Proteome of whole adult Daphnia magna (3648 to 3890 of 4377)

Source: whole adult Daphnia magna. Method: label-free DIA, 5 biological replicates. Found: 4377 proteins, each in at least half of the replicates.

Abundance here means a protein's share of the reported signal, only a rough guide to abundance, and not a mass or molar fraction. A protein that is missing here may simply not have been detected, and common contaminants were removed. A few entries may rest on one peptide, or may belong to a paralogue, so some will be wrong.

| rank | gene | protein | abundance (ppm) | seen in |
| --- | --- | --- | --- | --- |
| 3648 | APZ42_022736 | Chromobox-like protein | 11 | 4/5 |
| 3649 | APZ42_026739 | USE1-like protein | 11 | 4/5 |
| 3650 | APZ42_016088 | Ran-binding protein 9 | 11 | 5/5 |
| 3651 | APZ42_016663 | Large subunit GTPase 1 | 11 | 5/5 |
| 3652 | APZ42_028399 | Chitin synthase | 11 | 5/5 |
| 3653 | APZ42_027373 | tRNA-dihydrouridine(47) synthase | 11 | 4/5 |
| 3654 | APZ42_024805 | Putative Cilia-and flagella-associated protein 52 | 11 | 5/5 |
| 3655 | APZ42_034171 | Cdc42-interacting protein 4 | 11 | 5/5 |
| 3656 | APZ42_016767 | Uncharacterized protein | 11 | 5/5 |
| 3657 | APZ42_027135 | Protein vav-like protein | 11 | 4/5 |
| 3658 | APZ42_024063 | Putative TAR DNA-binding protein 43 | 11 | 5/5 |
| 3659 | APZ42_011297 | Phosphodiesterase | 11 | 5/5 |
| 3660 | EOG090X05T8 | Nuclear protein localization protein 4 homolog | 11 | 4/5 |
| 3661 | APZ42_006161 | Uncharacterized protein | 11 | 4/5 |
| 3662 | APZ42_018046 | Uncharacterized protein | 11 | 5/5 |
| 3663 | APZ42_016168 | Protein kinase domain-containing protein | 11 | 3/5 |
| 3664 | APZ42_024806 | Protein EFR3 B | 11 | 5/5 |
| 3665 | APZ42_028941 | Low-density lipoprotein receptor-related protein 2 | 11 | 5/5 |
| 3666 | APZ42_011721 | Elongation of very long chain fatty acids protein | 11 | 5/5 |
| 3667 | APZ42_015941 | Cleavage stimulation factor 50 kDa subunit | 11 | 5/5 |
| 3668 | APZ42_015268 | TYR_PHOSPHATASE_2 domain-containing protein | 11 | 3/5 |
| 3669 | APZ42_016012 | Protein kinase domain-containing protein | 11 | 5/5 |
| 3670 | APZ42_034377 | Multidrug resistance protein 4 | 11 | 5/5 |
| 3671 | APZ42_018145 | 28S ribosomal protein S5 | 11 | 5/5 |
| 3672 | Fen1 | Flap endonuclease 1 | 11 | 4/5 |
| 3673 | APZ42_028509 | Sodium/calcium exchanger | 11 | 4/5 |
| 3674 | APZ42_028386 | D-aspartate oxidase | 11 | 5/5 |
| 3675 | APZ42_020156 | Protein kinase domain-containing protein | 10 | 5/5 |
| 3676 | APZ42_016459 | Cysteine-rich with EGF domain protein | 10 | 5/5 |
| 3677 | APZ42_020028 | Glutathione s-transferase | 10 | 5/5 |
| 3678 | APZ42_015258 | Receptor expression-enhancing protein | 10 | 4/5 |
| 3679 | APZ42_024911 | Cullin-5 | 10 | 5/5 |
| 3680 | APZ42_032956 | Uncharacterized protein | 10 | 4/5 |
| 3681 | APZ42_027945 | Uncharacterized protein | 10 | 5/5 |
| 3682 | APZ42_016104 | Copine-7 | 10 | 5/5 |
| 3683 | APZ42_022680 | Homeobox protein extradenticle | 10 | 5/5 |
| 3684 | APZ42_034127 | Neuroligin-4 | 10 | 5/5 |
| 3685 | APZ42_030967 | Ras-related protein Rab-3 | 10 | 5/5 |
| 3686 | APZ42_024627 | rRNA-processing protein FCF1 | 10 | 5/5 |
| 3687 | APZ42_011180 | Guanylate kinase | 10 | 5/5 |
| 3688 | APZ42_014125 | UDP-glucose 4-epimerase | 10 | 4/5 |
| 3689 | APZ42_020287 | Cysteine desulfurase, mitochondrial | 10 | 5/5 |
| 3690 | APZ42_015155 | E3 SUMO-protein ligase PIAS1 | 10 | 5/5 |
| 3691 | APZ42_020026 | Engulfment and cell motility | 10 | 3/5 |
| 3692 | APZ42_027040 | Sodium-coupled monocarboxylate transporter | 10 | 5/5 |
| 3693 | APZ42_021637 | Putative Secreted protein | 10 | 3/5 |
| 3694 | APZ42_023682 | Trehalase | 10 | 5/5 |
| 3695 | APZ42_012274 | NAD(P)H oxidase (H(2)O(2)-forming) | 10 | 5/5 |
| 3696 | APZ42_019228 | Flightless-1 protein | 10 | 5/5 |
| 3697 | APZ42_026499 | WD repeat-containing protein 3 | 10 | 5/5 |
| 3698 | APZ42_019731 | Putative Transcription termination factor 2 | 10 | 5/5 |
| 3699 | APZ42_026037 | Peptidyl-prolyl cis-trans isomerase E | 10 | 5/5 |
| 3700 | APZ42_020992 | C3H1-type domain-containing protein | 10 | 5/5 |
| 3701 | APZ42_012424 | Transmembrane protein | 10 | 5/5 |
| 3702 | APZ42_002036 | Aminoacyl-tRNA synthetase class I anticodon-binding domain-containing protein | 10 | 4/5 |
| 3703 | APZ42_029601 | Sphingomyelin phosphodiesterase | 10 | 3/5 |
| 3704 | APZ42_029355 | DNA-directed RNA polymerase | 10 | 5/5 |
| 3705 | APZ42_014889 | Signal recognition particle 14 kDa protein | 10 | 5/5 |
| 3706 | APZ42_026105 | Condensin complex subunit 1 | 10 | 4/5 |
| 3707 | APZ42_023748 | Tyrosine-protein kinase | 10 | 4/5 |
| 3708 | APZ42_029212 | N-acetylgalactosaminide beta-1,3-galactosyltransferase | 10 | 5/5 |
| 3709 | APZ42_015820 | Syntaxin-18 | 10 | 5/5 |
| 3710 | APZ42_011805 | protein-tyrosine-phosphatase | 10 | 5/5 |
| 3711 | APZ42_026410 | Tubulin-folding cofactor C | 10 | 5/5 |
| 3712 | APZ42_022788 | Vascular endothelial growth factor A | 10 | 5/5 |
| 3713 | APZ42_024253 | Coiled-coil domain-containing protein 93 | 10 | 4/5 |
| 3714 | APZ42_021746 | Secreted protein | 10 | 5/5 |
| 3715 | APZ42_008559 | Kinesin-like protein | 10 | 4/5 |
| 3716 | APZ42_010898 | 28S ribosomal protein S17, mitochondrial | 10 | 5/5 |
| 3717 | APZ42_022396 | Uncharacterized protein | 10 | 3/5 |
| 3718 | APZ42_023061 | Serine/threonine protein kinase TAO1 alpha | 10 | 5/5 |
| 3719 | APZ42_016367 | Putative Proteasome assembly chaperone 2 | 10 | 5/5 |
| 3720 | APZ42_024056 | 5'-3' exoribonuclease 1 | 10 | 5/5 |
| 3721 | APZ42_014728 | Putative STE20/SPS1-related proline-alanine-rich protein kinase | 10 | 4/5 |
| 3722 | APZ42_012891 | BTB domain-containing protein | 10 | 4/5 |
| 3723 | APZ42_033025 | Endoplasmic reticulum-Golgi intermediate compartment protein | 9.9 | 5/5 |
| 3724 | EOG090X0DBE | Large ribosomal subunit protein uL29m | 9.9 | 4/5 |
| 3725 | APZ42_016996 | Thioredoxin-like protein | 9.9 | 5/5 |
| 3726 | EOG090X01QS | EOG090X01QS | 9.9 | 5/5 |
| 3727 | APZ42_030268 | Ribosomal RNA-processing protein 43 | 9.9 | 4/5 |
| 3728 | APZ42_034277 | Protein kinase domain-containing protein | 9.9 | 5/5 |
| 3729 | APZ42_030052 | Ubiquinone biosynthesis monooxygenase COQ6, mitochondrial | 9.9 | 5/5 |
| 3730 | APZ42_030952 | Glutathione synthetase | 9.9 | 5/5 |
| 3731 | APZ42_022010 | WD repeat-containing protein 89 | 9.8 | 5/5 |
| 3732 | APZ42_027004 | RAB3GAP2_N domain-containing protein | 9.8 | 5/5 |
| 3733 | APZ42_029205 | Nucleoporin p58/p45 | 9.8 | 5/5 |
| 3734 | APZ42_019725 | Putative Sorbin and SH3 domain-containing protein | 9.8 | 5/5 |
| 3735 | APZ42_019732 | Uncharacterized protein | 9.8 | 5/5 |
| 3736 | APZ42_024546 | Uncharacterized protein | 9.8 | 4/5 |
| 3737 | APZ42_004347 | Protein kinase domain-containing protein | 9.8 | 4/5 |
| 3738 | APZ42_014232 | Putative Angiopoietin-related protein 2 | 9.7 | 3/5 |
| 3739 | APZ42_028639 | Leucine-rich repeat transmembrane neuronal protein 2 | 9.7 | 3/5 |
| 3740 | APZ42_031980 | Uncharacterized protein | 9.7 | 3/5 |
| 3741 | APZ42_023707 | Transmembrane protein 120A | 9.7 | 5/5 |
| 3742 | APZ42_015833 | Glutathione S-transferase 3, mitochondrial | 9.7 | 5/5 |
| 3743 | APZ42_017990 | Exonuclease 3'-5' domain-containing protein | 9.7 | 5/5 |
| 3744 | APZ42_029427 | Transcription elongation factor SPT5 | 9.7 | 5/5 |
| 3745 | APZ42_015691 | Uncharacterized protein | 9.7 | 5/5 |
| 3746 | APZ42_015603 | 39S ribosomal protein L51, mitochondrial | 9.7 | 5/5 |
| 3747 | APZ42_024453 | Trimethyllysine dioxygenase, mitochondrial | 9.7 | 5/5 |
| 3748 | APZ42_016618 | Mitogen-activated protein kinase kinase kinase kinase 4 | 9.6 | 5/5 |
| 3749 | APZ42_019609 | Nuclear pore complex protein Nup88 | 9.6 | 5/5 |
| 3750 | APZ42_022993 | Oxidoreductase ZK1290.5-like protein | 9.6 | 5/5 |
| 3751 | APZ42_002723 | Armadillo segment polarity protein | 9.6 | 5/5 |
| 3752 | APZ42_018610 | Serine palmitoyltransferase 2 | 9.6 | 5/5 |
| 3753 | APZ42_015015 | Uncharacterized protein | 9.6 | 3/5 |
| 3754 | APZ42_020515 | Synaptojanin-1 | 9.6 | 5/5 |
| 3755 | APZ42_010862 | Leucine-rich repeat and immunoglobulin domain-containing nogo receptor-interacting protein | 9.5 | 5/5 |
| 3756 | EOG090X078K | EOG090X078K | 9.5 | 3/5 |
| 3757 | APZ42_011010 | FI16517p1 | 9.5 | 5/5 |
| 3758 | APZ42_018255 | Tetratricopeptide repeat protein 7A | 9.5 | 5/5 |
| 3759 | APZ42_033880 | O-glucosyltransferase rumi | 9.5 | 5/5 |
| 3760 | APZ42_016631 | WD repeat-containing protein 55 homolog | 9.5 | 5/5 |
| 3761 | APZ42_018588 | GBD/FH3 domain-containing protein | 9.5 | 5/5 |
| 3762 | APZ42_013125 | Calcium permeable stress-gated cation channel 1 | 9.5 | 5/5 |
| 3763 | APZ42_034436 | Serine/threonine-protein kinase TOR | 9.5 | 5/5 |
| 3764 | APZ42_015798 | Cral/trio domain-containing protein | 9.5 | 4/5 |
| 3765 | APZ42_030437 | Cell wall protein DAN4 | 9.4 | 4/5 |
| 3766 | APZ42_030594 | Uncharacterized protein | 9.4 | 3/5 |
| 3767 | dhb2 | 2-domain hemoglobin | 9.4 | 4/5 |
| 3768 | EOG090X0FJX | Calcipressin-3 | 9.3 | 4/5 |
| 3769 | APZ42_014161 | Cadherin 88C | 9.3 | 5/5 |
| 3770 | APZ42_020414 | Component of oligomeric Golgi complex 3 | 9.3 | 5/5 |
| 3771 | APZ42_012103 | Elongator complex protein | 9.3 | 4/5 |
| 3772 | APZ42_032826 | Pancreatic lipase-related protein 2 | 9.3 | 3/5 |
| 3773 | APZ42_027191 | 6-phosphofructo-2-kinase | 9.3 | 5/5 |
| 3774 | APZ42_021782 | Protein phosphatase 1H | 9.3 | 4/5 |
| 3775 | APZ42_026531 | Putative Juvenile hormone-inducible protein 26 | 9.3 | 3/5 |
| 3776 | APZ42_019485 | Putative Inversin | 9.3 | 4/5 |
| 3777 | APZ42_012363 | PRKR-interacting protein | 9.2 | 5/5 |
| 3778 | APZ42_001366 | Superkiller viralicidic activity 2 2 | 9.2 | 5/5 |
| 3779 | APZ42_000810 | Cubilin | 9.2 | 5/5 |
| 3780 | APZ42_016676 | Mitochondrial ribosomal protein S34 | 9.2 | 5/5 |
| 3781 | APZ42_013992 | Uncharacterized protein | 9.2 | 5/5 |
| 3782 | APZ42_022281 | Transmembrane protein 87A | 9.2 | 5/5 |
| 3783 | APZ42_028813 | Putative MICAL protein 2 | 9.2 | 5/5 |
| 3784 | APZ42_020055 | Cytochrome p450 | 9.1 | 5/5 |
| 3785 | APZ42_023637 | Beta-lactamase domain-containing protein | 9.1 | 5/5 |
| 3786 | APZ42_026770 | Protein FAM49B | 9.1 | 4/5 |
| 3787 | APZ42_028524 | cellulose 1,4-beta-cellobiosidase (non-reducing end) | 9.1 | 4/5 |
| 3788 | APZ42_013461 | Heme-binding protein 2 | 9.1 | 4/5 |
| 3789 | APZ42_017442 | Zinc finger RNA-binding protein | 9.1 | 4/5 |
| 3790 | APZ42_023437 | Rho GTPase-activating protein 190 | 9.1 | 5/5 |
| 3791 | Got | Aspartate aminotransferase | 9.1 | 5/5 |
| 3792 | EOG090X0LKA | DNA-directed RNA polymerase subunit | 9.1 | 5/5 |
| 3793 | APZ42_015766 | Uncharacterized protein | 9.1 | 5/5 |
| 3794 | APZ42_027929 | Kinesin-like protein | 9.1 | 3/5 |
| 3795 | EOG090X0FYD | EOG090X0FYD | 9.1 | 5/5 |
| 3796 | APZ42_020644 | Hydroxymethylglutaryl-CoA lyase | 9 | 5/5 |
| 3797 | APZ42_024810 | BTB domain-containing protein | 9 | 3/5 |
| 3798 | APZ42_020354 | Stearoyl-CoA desaturase 5 | 9 | 5/5 |
| 3799 | APZ42_014338 | WD repeat domain phosphoinositide-interacting protein 2 | 9 | 4/5 |
| 3800 | APZ42_012852 | Peptidase S1 domain-containing protein | 9 | 5/5 |
| 3801 | APZ42_033659 | Protein C12.2 | 9 | 3/5 |
| 3802 | APZ42_017940 | C-type lectin ctl-mannose binding | 9 | 4/5 |
| 3803 | APZ42_015849 | Microsomal glutathione S-transferase 3 isoform c | 9 | 4/5 |
| 3804 | APZ42_000989 | Calcium-transporting ATPase | 8.9 | 5/5 |
| 3805 | APZ42_017652 | ANK_REP_REGION domain-containing protein | 8.9 | 4/5 |
| 3806 | APZ42_013352 | Uncharacterized protein | 8.9 | 3/5 |
| 3807 | EOG090X0IZW | 39S ribosomal protein L41, mitochondrial | 8.9 | 5/5 |
| 3808 | APZ42_033091 | COMM domain-containing protein | 8.9 | 4/5 |
| 3809 | APZ42_016112 | Serine threonine-protein kinase | 8.9 | 5/5 |
| 3810 | APZ42_031767 | Uncharacterized protein | 8.9 | 4/5 |
| 3811 | APZ42_003320 | Putative Huntingtin-interacting protein 1 | 8.9 | 5/5 |
| 3812 | EOG090X0E68 | ADP-ribosylation factor 6 | 8.9 | 3/5 |
| 3813 | APZ42_013355 | Focal adhesion kinase | 8.8 | 5/5 |
| 3814 | APZ42_023456 | DUF547 domain-containing protein | 8.8 | 5/5 |
| 3815 | EOG090X02Z1 | FACT complex subunit SSRP1 | 8.8 | 4/5 |
| 3816 | APZ42_028403 | Plexin-A4 | 8.8 | 4/5 |
| 3817 | APZ42_020012 | MOB kinase activator 1B | 8.8 | 5/5 |
| 3818 | APZ42_023267 | Uncharacterized protein | 8.8 | 5/5 |
| 3819 | APZ42_014452 | Tyrosine-protein phosphatase non-receptor type | 8.8 | 5/5 |
| 3820 | APZ42_020606 | Protein quiver | 8.8 | 5/5 |
| 3821 | APZ42_020108 | Uncharacterized protein | 8.8 | 3/5 |
| 3822 | APZ42_023417 | Fruitfly PA-like protein | 8.8 | 5/5 |
| 3823 | APZ42_025113 | THO complex subunit | 8.8 | 5/5 |
| 3824 | APZ42_015935 | AMSH protease-like protein | 8.8 | 5/5 |
| 3825 | APZ42_029158 | RNA-binding protein | 8.7 | 5/5 |
| 3826 | APZ42_029596 | Nicotinate phosphoribosyltransferase | 8.7 | 5/5 |
| 3827 | APZ42_024661 | RNA pseudouridylate synthase domain-containing protein 2 | 8.7 | 4/5 |
| 3828 | APZ42_030790 | Interleukin-1 receptor-associated kinase | 8.7 | 5/5 |
| 3829 | APZ42_033257 | Targeting protein for Xklp2-A | 8.7 | 3/5 |
| 3830 | APZ42_012387 | Phosphoinositide phospholipase C | 8.7 | 5/5 |
| 3831 | APZ42_017996 | Secretory carrier-associated membrane protein | 8.7 | 5/5 |
| 3832 | APZ42_005742 | Uncharacterized protein | 8.6 | 5/5 |
| 3833 | APZ42_013323 | 39S ribosomal protein L21, mitochondrial | 8.6 | 4/5 |
| 3834 | MCM7 | DNA replication licensing factor MCM7 | 8.6 | 3/5 |
| 3835 | APZ42_032183 | AP2-associated protein kinase | 8.6 | 5/5 |
| 3836 | APZ42_022731 | Inositol hexakisphosphate and diphosphoinositol-pentakisphosphate kinase | 8.6 | 4/5 |
| 3837 | APZ42_019008 | GDT1 family protein | 8.6 | 5/5 |
| 3838 | APZ42_015797 | Sphingomyelin phosphodiesterase 4 | 8.6 | 5/5 |
| 3839 | APZ42_026442 | Protein crumbs | 8.6 | 5/5 |
| 3840 | APZ42_011921 | GPI transamidase component PIG-S | 8.6 | 5/5 |
| 3841 | APZ42_015163 | Cornichon related protein | 8.6 | 5/5 |
| 3842 | APZ42_014837 | WD repeat-containing protein 26 | 8.6 | 5/5 |
| 3843 | APZ42_004547 | Uncharacterized protein | 8.6 | 5/5 |
| 3844 | APZ42_013656 | Clip-domain serine protease | 8.5 | 5/5 |
| 3845 | APZ42_027258 | Carboxyl-ester lipase | 8.5 | 5/5 |
| 3846 | APZ42_018099 | Arginyl-tRNA--protein transferase 1 | 8.5 | 5/5 |
| 3847 | APZ42_022940 | MAGE domain-containing protein | 8.5 | 4/5 |
| 3848 | APZ42_030300 | Putative Methylthioribulose-1-phosphate dehydratase | 8.5 | 4/5 |
| 3849 | APZ42_016147 | Pseudouridylate synthase 7 | 8.5 | 5/5 |
| 3850 | EOG090X04TT | EOG090X04TT | 8.5 | 5/5 |
| 3851 | APZ42_015799 | Cytochrome P450 26A1 | 8.5 | 5/5 |
| 3852 | APZ42_019189 | Chromodomain-Helicase-DNA-binding protein Mi-2 | 8.4 | 5/5 |
| 3853 | APZ42_000669 | 28S ribosomal protein S9 | 8.4 | 5/5 |
| 3854 | APZ42_026322 | Putative Segment polarity protein dishevelled | 8.4 | 5/5 |
| 3855 | APZ42_011717 | Methuselah 15-like protein | 8.4 | 5/5 |
| 3856 | APZ42_025288 | Transportin-1 | 8.4 | 4/5 |
| 3857 | APZ42_022988 | Chitin binding Peritrophin-A domain | 8.4 | 4/5 |
| 3858 | APZ42_026448 | Nose resistant to fluoxetine protein | 8.4 | 4/5 |
| 3859 | APZ42_012624 | Pyrroline-5-carboxylate reductase | 8.4 | 5/5 |
| 3860 | APZ42_012541 | Putative Forkhead box protein K2 | 8.3 | 5/5 |
| 3861 | EOG090X0GNX | ER membrane protein complex subunit 4 | 8.3 | 5/5 |
| 3862 | APZ42_030708 | Geranylgeranyl pyrophosphate synthase | 8.3 | 3/5 |
| 3863 | APZ42_017723 | E3 ubiquitin-protein ligase TRIP12 | 8.3 | 5/5 |
| 3864 | APZ42_016820 | Cysteine and histidine-rich protein 1 | 8.2 | 5/5 |
| 3865 | APZ42_022262 | Serine/threonine-protein kinase N2 | 8.2 | 5/5 |
| 3866 | APZ42_020603 | Dyslexia-associated protein | 8.2 | 5/5 |
| 3867 | APZ42_023756 | Putative Cytoplasmic tRNA 2-thiolation protein 1 | 8.2 | 5/5 |
| 3868 | APZ42_013591 | Peroxisomal assembly protein PEX3 | 8.2 | 5/5 |
| 3869 | APZ42_014410 | Camp-dependent protein kinase type i-beta regulatory subunit | 8.2 | 5/5 |
| 3870 | APZ42_020499 | Protein-serine/threonine kinase | 8.2 | 5/5 |
| 3871 | APZ42_016312 | Transmembrane protein 199 | 8.1 | 5/5 |
| 3872 | APZ42_030488 | Putative Sp5-related transcription factor | 8.1 | 5/5 |
| 3873 | APZ42_018919 | GRIP1-associated protein | 8.1 | 5/5 |
| 3874 | APZ42_022994 | Ribosomal RNA-processing protein 40 | 8.1 | 5/5 |
| 3875 | APZ42_004174 | Putative Metaxin-1 | 8.1 | 5/5 |
| 3876 | APZ42_015609 | E3 ubiquitin-protein ligase listerin | 8.1 | 5/5 |
| 3877 | APZ42_013313 | Uncharacterized protein | 8.1 | 4/5 |
| 3878 | APZ42_032507 | ABC protein, subfamily ABCA | 8.1 | 4/5 |
| 3879 | APZ42_027294 | Putative Adhesion G protein-coupled receptor E2 | 8.1 | 5/5 |
| 3880 | APZ42_024010 | Trafficking protein particle complex subunit 8 | 8 | 5/5 |
| 3881 | APZ42_001403 | Uncharacterized protein | 8 | 4/5 |
| 3882 | APZ42_032824 | TBC1 domain family member 23 | 8 | 4/5 |
| 3883 | APZ42_020005 | CUB domain-containing protein | 8 | 4/5 |
| 3884 | APZ42_018623 | Gtp-binding protein parf partner of arf | 8 | 3/5 |
| 3885 | APZ42_017016 | Malonyl-CoA decarboxylase, mitochondrial | 8 | 5/5 |
| 3886 | APZ42_007124 | Matrin-type domain-containing protein | 8 | 5/5 |
| 3887 | APZ42_013459 | Integrator complex subunit 11 | 8 | 3/5 |
| 3888 | APZ42_033883 | Putative Epithelial splicing regulatory protein | 8 | 4/5 |
| 3889 | APZ42_023578 | Dedicator of cytokinesis protein 5 | 8 | 5/5 |
| 3890 | APZ42_013485 | Sec1 family domain-containing protein | 8 | 3/5 |